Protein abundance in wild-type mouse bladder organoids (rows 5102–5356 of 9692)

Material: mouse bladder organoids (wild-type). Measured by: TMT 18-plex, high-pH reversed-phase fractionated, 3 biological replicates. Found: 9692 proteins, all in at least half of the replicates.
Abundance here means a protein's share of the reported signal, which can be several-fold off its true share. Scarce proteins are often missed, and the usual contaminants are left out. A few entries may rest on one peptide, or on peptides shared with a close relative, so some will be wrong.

| gene | accession | protein | amount (ppm) |
| --- | --- | --- | --- |
| Isg20l2 | A0A0R4J0R3 | Interferon-stimulated 20 kDa exonuclease-like 2 | 20 |
| Nmnat3 | Q99JR6 | Nicotinamide/nicotinic acid mononucleotide adenylyltransferase 3 | 20 |
| Kif14 | L0N7N1 | Kinesin-like protein KIF14 | 20 |
| Slc39a6 | Q8C145 | Zinc transporter ZIP6 | 20 |
| Aplf | Q9D842 | Aprataxin and PNK-like factor | 20 |
| Ints12 | Q9D168 | Integrator complex subunit 12 | 20 |
| Sav1 | Q8VEB2 | Protein salvador homolog 1 | 20 |
| Rpusd3 | Q14AI6 | Mitochondrial mRNA pseudouridine synthase Rpusd3 | 20 |
| Tmem9 | Q9CR23 | Proton-transporting V-type ATPase complex assembly regulator TMEM9 | 20 |
| Tbc1d4 | E0CX53 | TBC1 domain family member 4 | 20 |
| Yae1d1 | Q9DAY6 | Yae1 domain-containing 1 | 20 |
| Shcbp1 | Q9Z179 | SHC SH2 domain-binding protein 1 | 20 |
| Trappc2l | Q9JME7 | Trafficking protein particle complex subunit 2-like protein | 20 |
| Zfp512b | B7ZCR6 | Zinc finger protein 512B | 20 |
| Mboat7 | Q8CHK3 | Membrane-bound acylglycerophosphatidylinositol O-acyltransferase MBOAT7 | 20 |
| Zfyve1 | Q810J8 | Zinc finger FYVE domain-containing protein 1 | 20 |
| Dnajc21 | E9Q8D0 | DnaJ homolog subfamily C member 21 | 20 |
| Znrd2 | P56873 | Protein ZNRD2 | 20 |
| Secisbp2 | Q3U1C4 | Selenocysteine insertion sequence-binding protein 2 | 20 |
| Gas6 | Q61592 | Growth arrest-specific protein 6 | 20 |
| Meaf6 | Q2VPQ9 | Chromatin modification-related protein MEAF6 | 20 |
| Q8C3W1 | Q8C3W1 | Uncharacterized protein C1orf198 homolog | 20 |
| Hps5 | P59438 | BLOC-2 complex member HPS5 | 20 |
| Polr3d | Q91WD1 | DNA-directed RNA polymerase III subunit RPC4 | 20 |
| Spcs1 | A0A2I3BRW0 | Microsomal signal peptidase 12 kDa subunit | 20 |
| Bag4 | Q8CI61 | BAG family molecular chaperone regulator 4 | 20 |
| Plekhm1 | Q7TSI1 | Pleckstrin homology domain-containing family M member 1 | 19 |
| Ssr3 | Q9DCF9 | Translocon-associated protein subunit gamma | 19 |
| Trp53rkb | Q543M9 | Non-specific serine/threonine protein kinase | 19 |
| Med6 | Q921D4 | Mediator of RNA polymerase II transcription subunit 6 | 19 |
| Cavin3 | Q91VJ2 | Caveolae-associated protein 3 | 19 |
| Vps13d | B1ART2 | Vacuolar protein sorting 13D | 19 |
| Ccnl2 | Q9JJA7 | Cyclin-L2 | 19 |
| Olfr133 | Q8VG94 | Olfactory receptor | 19 |
| Cops7b | Q8BV13 | COP9 signalosome complex subunit 7b | 19 |
| Pex13 | Q9D0K1 | Peroxisomal membrane protein PEX13 | 19 |
| Cnih4 | Q9CX13 | Protein cornichon homolog 4 | 19 |
| Rsrc2 | S4R2L4 | Arginine/serine-rich coiled-coil protein 2 | 19 |
| Ppp1r13b | Q62415 | Apoptosis-stimulating of p53 protein 1 | 19 |
| Fam118b | Q8C569 | Protein FAM118B | 19 |
| Pinx1 | Q9CZX5 | PIN2/TERF1-interacting telomerase inhibitor 1 | 19 |
| Lpgat1 | E9QL80 | Acyl-CoA:lysophosphatidylglycerol acyltransferase 1 | 19 |
| Kdelr1 | Q99JH8 | ER lumen protein-retaining receptor 1 | 19 |
| Med13l | A0A0J9YUA8 | Mediator of RNA polymerase II transcription subunit 13 | 19 |
| Gprc5b | Q923Z0 | G-protein coupled receptor family C group 5 member B | 19 |
| Sp3 | O70494 | Transcription factor Sp3 | 19 |
| Zfp62 | Q8C827 | Zinc finger protein 62 | 19 |
| Trappc10 | Q3TLI0 | Trafficking protein particle complex subunit 10 | 19 |
| Fam110a | Q8R184 | Protein FAM110A | 19 |
| Traf7 | F8WJF7 | E3 ubiquitin-protein ligase TRAF7 | 19 |
| Rab27a | Q9ERI2 | Ras-related protein Rab-27A | 19 |
| Nhlrc3 | Q8CCH2 | NHL repeat-containing protein 3 | 19 |
| Ddx19b | Q8BZY3 | RNA helicase | 19 |
| Polr2j | Q6PI63 | DNA-directed RNA polymerase II subunit RPB11 | 19 |
| Tor1b | Q9ER41 | Torsin-1B | 19 |
| Clstn1 | Q9EPL2 | Calsyntenin-1 | 19 |
| Rcl1 | Q9JJT0 | RNA 3'-terminal phosphate cyclase-like protein | 19 |
| Dctn5 | Q9QZB9 | Dynactin subunit 5 | 19 |
| Chd6 | A3KFM7 | Chromodomain-helicase-DNA-binding protein 6 | 19 |
| Csnk1g3 | Q8C4X2 | Casein kinase I isoform gamma-3 | 19 |
| Lpin2 | Q99PI5 | Phosphatidate phosphatase LPIN2 | 19 |
| Dtnb | Q8C8Z9 | Dystrobrevin | 19 |
| Urgcp | Q5NCI0 | Up-regulator of cell proliferation | 19 |
| Kazn | Q69ZS8 | Kazrin | 19 |
| Sdhaf2 | A0A494B9B9 | Succinate dehydrogenase assembly factor 2, mitochondrial | 19 |
| Txn2 | G3UZY2 | Thioredoxin, mitochondrial | 19 |
| Tnip3 | A0A1D5RLN9 | TNFAIP3-interacting protein 3 | 19 |
| Bcl9 | Q9D219 | B-cell CLL/lymphoma 9 protein | 19 |
| Q5EBG8 | Q5EBG8 | Uncharacterized protein C1orf50 homolog | 19 |
| Mapkap1 | Q8BKH7 | Target of rapamycin complex 2 subunit MAPKAP1 | 19 |
| Nsmce3 | Q9CPR8 | Non-structural maintenance of chromosomes element 3 homolog | 19 |
| C2cd2 | E9Q3C1 | C2 domain-containing protein 2 | 19 |
| Shc1 | P98083 | SHC-transforming protein 1 | 19 |
| Mau2 | Q9D2X5 | MAU2 chromatid cohesion factor homolog | 19 |
| Wdr7 | Q920I9 | WD repeat-containing protein 7 | 19 |
| Ephb3 | P54754 | Ephrin type-B receptor 3 | 19 |
| Znf668 | Q8K2R5 | Zinc finger protein 668 | 19 |
| Kdm2b | E9QL25 | [Histone H3]-dimethyl-L-lysine(36) demethylase | 19 |
| Clec16a | Q80U30 | Protein CLEC16A | 19 |
| Lrrc20 | Q8CI70 | Leucine-rich repeat-containing protein 20 | 19 |
| Rabl3 | Q9D4V7 | Rab-like protein 3 | 19 |
| Tgfb1 | P04202 | Transforming growth factor beta-1 proprotein | 19 |
| Dnajc25 | A2ALW5 | DnaJ homolog subfamily C member 25 | 19 |
| Dock11 | A2AF47 | Dedicator of cytokinesis protein 11 | 19 |
| Mug2 | P28666 | Murinoglobulin-2 | 19 |
| Selenoo | Q9DBC0 | Protein adenylyltransferase SelO, mitochondrial | 19 |
| Zfp729a | Q4QQP3 | Zinc finger protein 729a | 19 |
| Wdr46 | Q9Z0H1 | WD repeat-containing protein 46 | 19 |
| Nr2f6 | P43136 | Nuclear receptor subfamily 2 group F member 6 | 19 |
| Pyroxd1 | Q3TMV7 | Pyridine nucleotide-disulfide oxidoreductase domain-containing protein 1 | 19 |
| Mpg | Q04841 | DNA-3-methyladenine glycosylase | 19 |
| Tstd2 | Q3U269 | Thiosulfate sulfurtransferase/rhodanese-like domain-containing protein 2 | 19 |
| Sema3c | Q62181 | Semaphorin-3C | 19 |
| Nars2 | Q8BGV0 | Asparaginyl-tRNA synthetase | 19 |
| Cmip | Q9D486 | C-Maf-inducing protein | 19 |
| Noc4l | Q8BHY2 | Nucleolar complex protein 4 homolog | 19 |
| Vps13b | Q80TY5 | Intermembrane lipid transfer protein VPS13B | 19 |
| Nmnat1 | Q9EPA7 | Nicotinamide/nicotinic acid mononucleotide adenylyltransferase 1 | 19 |
| Q9D7E4 | Q9D7E4 | UPF0449 protein C19orf25 homolog | 19 |
| Xylb | Q3TNA1 | Xylulose kinase | 19 |
| Fuom | Q8R2K1 | Fucose mutarotase | 19 |
| Usp38 | Q8BW70 | Ubiquitin carboxyl-terminal hydrolase 38 | 19 |
| Mrpl55 | Q9CZ83 | Large ribosomal subunit protein mL55 | 19 |
| Fbxo7 | Q3U7U3 | F-box only protein 7 | 19 |
| Sfmbt1 | Q9JMD1 | Scm-like with four MBT domains protein 1 | 19 |
| Gpatch4 | Q3TFK5 | G patch domain-containing protein 4 | 19 |
| Ldah | Q8BVA5 | Lipid droplet-associated hydrolase | 19 |
| Slc6a8 | E9Q151 | Transporter | 19 |
| Trim67 | Q505D9 | Tripartite motif-containing protein 67 | 19 |
| Sike1 | Q9CPR7 | Suppressor of IKBKE 1 | 19 |
| Alg11 | Q3TZM9 | GDP-Man:Man(3)GlcNAc(2)-PP-Dol alpha-1,2-mannosyltransferase | 19 |
| Lias | Q99M04 | Lipoyl synthase, mitochondrial | 19 |
| Lrrc8e | Q66JT1 | Volume-regulated anion channel subunit LRRC8E | 19 |
| Dpcd | Q8BPA8 | Protein DPCD | 19 |
| Arhgef10 | Q8C033 | Rho guanine nucleotide exchange factor 10 | 19 |
| Ankrd49 | Q8VE42 | Ankyrin repeat domain-containing protein 49 | 19 |
| Ppip5k1 | A2ARP1 | Inositol hexakisphosphate and diphosphoinositol-pentakisphosphate kinase 1 | 19 |
| Wtap | E0CYH0 | Female-lethal(2)D homolog | 19 |
| Mtnd1 | P03888 | NADH-ubiquinone oxidoreductase chain 1 | 19 |
| Mrps25 | Q9D125 | Small ribosomal subunit protein mS25 | 19 |
| Tlcd3a | E9Q1B2 | TLC domain-containing protein 3A | 19 |
| Clca3a2 | Q9EQR4 | Chloride channel accessory 3A2 | 18 |
| Klf3 | Q60980 | Krueppel-like factor 3 | 18 |
| Slc4a11 | A2AJN7 | Solute carrier family 4 member 11 | 18 |
| Tex30 | Q3TUU5 | Testis-expressed protein 30 | 18 |
| Epha1 | Q60750 | Ephrin type-A receptor 1 | 18 |
| Afg2b | A0A7N9VSG0 | ATPase family gene 2 protein homolog B | 18 |
| Rab11b | P46638 | Ras-related protein Rab-11B | 18 |
| Cd109 | Q8R422 | CD109 antigen | 18 |
| Ap3s2 | Q8BSZ2 | AP-3 complex subunit sigma-2 | 18 |
| Tatdn2 | B7ZNL9 | TatD DNase domain-containing 2 | 18 |
| Gprc5a | Q8BHL4 | Retinoic acid-induced protein 3 | 18 |
| Sun1 | Q9D666 | SUN domain-containing protein 1 | 18 |
| Pip4k2c | Q91XU3 | Phosphatidylinositol 5-phosphate 4-kinase type-2 gamma | 18 |
| Bola1 | Q9D8S9 | BolA-like protein 1 | 18 |
| Pole2 | O54956 | DNA polymerase epsilon subunit 2 | 18 |
| Q3U6N9 | Q3U6N9 | UPF0488 protein C8orf33 homolog | 18 |
| Aktip | D3Z632 | AKT-interacting protein | 18 |
| Nudt3 | Q9JI46 | Diphosphoinositol polyphosphate phosphohydrolase 1 | 18 |
| Atad2b | E9Q166 | ATPase family, AAA domain-containing 2B | 18 |
| Q91WD4 | Q91WD4 | UPF0415 protein C7orf25 homolog | 18 |
| Hdhd5 | Q91WM2 | Haloacid dehalogenase-like hydrolase domain-containing 5 | 18 |
| Smyd3 | Q9CWR2 | Histone-lysine N-methyltransferase SMYD3 | 18 |
| Phyhd1 | A0A0R4J137 | Phytanoyl-CoA dioxygenase domain-containing protein 1 | 18 |
| Tnik | E0CXD6 | Traf2 and NCK-interacting protein kinase | 18 |
| Rassf1 | Q99MK9 | Ras association domain-containing protein 1 | 18 |
| Cep164 | A0A1L1SSA4 | Centrosomal protein of 164 kDa | 18 |
| Ppm1f | Q8CGA0 | Protein phosphatase 1F | 18 |
| Cbx8 | Q9QXV1 | Chromobox protein homolog 8 | 18 |
| Sgf29 | Q9DA08 | SAGA-associated factor 29 | 18 |
| Cenpv | Q9CXS4 | Centromere protein V | 18 |
| Haus5 | Q9D786 | HAUS augmin-like complex subunit 5 | 18 |
| Cept1 | Q8BGS7 | Choline/ethanolaminephosphotransferase 1 | 18 |
| Med28 | Q920D3 | Mediator of RNA polymerase II transcription subunit 28 | 18 |
| Mtfr1 | Q99MB2 | Mitochondrial fission regulator 1 | 18 |
| Smpd2 | O70572 | Sphingomyelin phosphodiesterase 2 | 18 |
| Mto1 | Q923Z3 | 5-taurinomethyluridine-[tRNA] synthase subunit MTO1, mitochondrial | 18 |
| Stx3 | Q64704 | Syntaxin-3 | 18 |
| Ulk3 | Q3U3Q1 | Serine/threonine-protein kinase ULK3 | 18 |
| Nck2 | O55033 | Cytoplasmic protein NCK2 | 18 |
| Trappc6a | Q78XR0 | Trafficking protein particle complex subunit 6A | 18 |
| Wdsub1 | Q9D0I6 | WD repeat, SAM and U-box domain-containing protein 1 | 18 |
| Sh2b1 | Q91ZM2 | SH2B adapter protein 1 | 18 |
| Nab2 | Q61127 | NGFI-A-binding protein 2 | 18 |
| Ptdss2 | Q9Z1X2 | Phosphatidylserine synthase 2 | 18 |
| Snx15 | Q91WE1 | Sorting nexin-15 | 18 |
| Lrrc14 | Q8VC16 | Leucine-rich repeat-containing protein 14 | 18 |
| Mllt1 | Q9ERL0 | Btk-PH-domain binding protein | 18 |
| Rusf1 | A0A0R4J0B5 | RUS family member 1 | 18 |
| Fbh1 | Q8K2I9 | F-box DNA helicase 1 | 18 |
| Mdp1 | Q9D967 | Magnesium-dependent phosphatase 1 | 18 |
| Antkmt | Q501J2 | Adenine nucleotide translocase lysine N-methyltransferase | 18 |
| Ccdc137 | Q8R0K4 | Coiled-coil domain-containing protein 137 | 18 |
| Pex11b | Q9Z210 | Peroxisomal membrane protein 11B | 18 |
| Zmiz1 | Q6P1E1 | Zinc finger MIZ domain-containing protein 1 | 18 |
| Igfbp3 | P47878 | Insulin-like growth factor-binding protein 3 | 18 |
| Selenot | P62342 | Thioredoxin reductase-like selenoprotein T | 18 |
| B3gnt3 | Q5JCS9 | N-acetyllactosaminide beta-1,3-N-acetylglucosaminyltransferase 3 | 18 |
| Crat | H7BX88 | Carnitine O-acetyltransferase | 18 |
| H2ac20 | Q64523 | Histone H2A type 2-C | 18 |
| Tsr3 | Q5HZH2 | 18S rRNA aminocarboxypropyltransferase | 18 |
| Stk10 | O55098 | Serine/threonine-protein kinase 10 | 18 |
| Chtf18 | A0A0R4J0I4 | Chromosome transmission fidelity protein 18 homolog | 18 |
| R3hcc1l | Q8BJM3 | Coiled-coil domain-containing protein R3HCC1L | 18 |
| Med27 | Q9DB40 | Mediator of RNA polymerase II transcription subunit 27 | 18 |
| Ezh2 | D3Z774 | Histone-lysine N-methyltransferase EZH2 | 18 |
| Retreg3 | Q9CQV4 | Reticulophagy regulator 3 | 18 |
| Zfp532 | S4R1H5 | Zinc finger protein 532 | 18 |
| Mrpl30 | Q9D7N6 | Large ribosomal subunit protein uL30m | 18 |
| Sf3b5 | Q923D4 | Splicing factor 3B subunit 5 | 18 |
| Tmprss4 | E9Q4T9 | Transmembrane protease serine 4 | 18 |
| Ncoa2 | E9PV80 | Nuclear receptor coactivator | 18 |
| Endou | Q3V188 | Uridylate-specific endoribonuclease | 18 |
| Tnfaip8 | J3QM73 | Tumor necrosis factor alpha-induced protein 8 | 18 |
| Axl | Q00993 | Tyrosine-protein kinase receptor UFO | 18 |
| Btbd1 | P58544 | BTB/POZ domain-containing protein 1 | 18 |
| Espl1 | P60330 | Separin | 18 |
| Ago1 | Q8CJG1 | Protein argonaute-1 | 18 |
| Erbb2 | P70424 | Receptor tyrosine-protein kinase erbB-2 | 18 |
| Diaph3 | F8WIG5 | Protein diaphanous homolog 3 | 18 |
| Gpbp1 | Q6NXH3 | Vasculin | 18 |
| Rpe | Q8VEE0 | Ribulose-phosphate 3-epimerase | 18 |
| Bap1 | Q99PU7 | Ubiquitin carboxyl-terminal hydrolase BAP1 | 18 |
| Dcun1d5 | Q9CXV9 | DCN1-like protein 5 | 18 |
| Mapk8 | Q91Y86 | Mitogen-activated protein kinase 8 | 18 |
| Kiaa2013 | Q91X21 | Uncharacterized protein KIAA2013 | 18 |
| Ube2a | Q9Z255 | Ubiquitin-conjugating enzyme E2 A | 18 |
| Tmem41b | Q8K1A5 | Transmembrane protein 41B | 18 |
| Mrps11 | Q9DCA2 | Small ribosomal subunit protein uS11m | 18 |
| Slc35b2 | Q91ZN5 | Adenosine 3'-phospho 5'-phosphosulfate transporter 1 | 18 |
| Gatd1 | Q8BFQ8 | Glutamine amidotransferase-like class 1 domain-containing protein 1 | 18 |
| Ankh | Q9JHZ2 | Mineralization regulator ANKH | 18 |
| Pop7 | Q9DCH2 | Ribonuclease P protein subunit p20 | 18 |
| Relb | Q04863 | Transcription factor RelB | 18 |
| Bloc1s1 | D3YVM8 | Biogenesis of lysosome-related organelles complex 1 subunit 1 | 18 |
| Haus2 | Q9CQS9 | HAUS augmin-like complex subunit 2 | 18 |
| Kmt2c | F8WI37 | [Histone H3]-lysine(4) N-trimethyltransferase | 18 |
| Sdhc | Q9CZB0 | Succinate dehydrogenase cytochrome b560 subunit, mitochondrial | 18 |
| Plekhf2 | Q91WB4 | Pleckstrin homology domain-containing family F member 2 | 18 |
| Tsr2 | H7BWY8 | Pre-rRNA-processing protein TSR2 homolog | 18 |
| Brd7 | O88665 | Bromodomain-containing protein 7 | 18 |
| Lrsam1 | Q80ZI6 | E3 ubiquitin-protein ligase LRSAM1 | 18 |
| Pcbp3 | P57722 | Poly(rC)-binding protein 3 | 18 |
| Commd4 | A0A1L1SVC7 | COMM domain-containing protein 4 | 18 |
| Ifitm3 | Q9CQW9 | Interferon-induced transmembrane protein 3 | 18 |
| B3GNT2 | Q9Z222 | N-acetyllactosaminide beta-1,3-N-acetylglucosaminyltransferase 2 | 18 |
| Ring1 | O35730 | E3 ubiquitin-protein ligase RING1 | 18 |
| Exog | Q8C163 | Nuclease EXOG, mitochondrial | 18 |
| Taf7 | Q9R1C0 | Transcription initiation factor TFIID subunit 7 | 18 |
| Chmp4c | Q9D7F7 | Charged multivesicular body protein 4c | 18 |
| Rnf11 | Q9QYK7 | RING finger protein 11 | 18 |
| Atp2c2 | A7L9Z8 | Calcium-transporting ATPase type 2C member 2 | 18 |
| L3mbtl3 | Q8BLB7 | Lethal(3)malignant brain tumor-like protein 3 | 18 |
| Nfia | Q02780 | Nuclear factor 1 A-type | 18 |
| Srebf2 | Q3U1N2 | Sterol regulatory element-binding protein 2 | 17 |
| Wdr73 | Q9CWR1 | Integrator complex assembly factor WDR73 | 17 |
| Clptm1l | Q8BXA5 | Lipid scramblase CLPTM1L | 17 |
| Fastkd5 | A0A0R4J291 | FAST kinase domain-containing protein 5, mitochondrial | 17 |
| Wdr37 | Q8CBE3 | WD repeat-containing protein 37 | 17 |
| Ing2 | Q9ESK4 | Inhibitor of growth protein 2 | 17 |
| Med30 | Q9CQI9 | Mediator of RNA polymerase II transcription subunit 30 | 17 |
| Ankrd22 | Q9D3J5 | Ankyrin repeat domain-containing protein 22 | 17 |
| Tmc6 | B1ATB3 | Transmembrane channel-like protein | 17 |
| 0610010K14Rik | D3Z687 | RIKEN cDNA 0610010K14 gene | 17 |
| Usp36 | B1AQJ2 | Ubiquitin carboxyl-terminal hydrolase 36 | 17 |
| Plekha2 | Q9ERS5 | Pleckstrin homology domain-containing family A member 2 | 17 |
| Pard6g | Q9JK84 | Partitioning defective 6 homolog gamma | 17 |
| Gtse1 | Q8R080 | G2 and S phase-expressed protein 1 | 17 |
| Prdm10 | A0A1L1SRM4 | PR domain zinc finger protein 10 | 17 |
| Ikbip | E9QMH7 | Inhibitor of nuclear factor kappa-B kinase-interacting protein | 17 |
| Zfp326 | A0A0R4J098 | Zinc finger protein 326 | 17 |
| Vps37c | Q8R105 | Vacuolar protein sorting-associated protein 37C | 17 |
| Galt | A2AMS3 | Galactose-1-phosphate uridylyltransferase | 17 |
| Sirt7 | Q8BKJ9 | NAD-dependent protein deacetylase sirtuin-7 | 17 |
| Zmym3 | B1AXS8 | Zinc finger MYM-type protein 3 | 17 |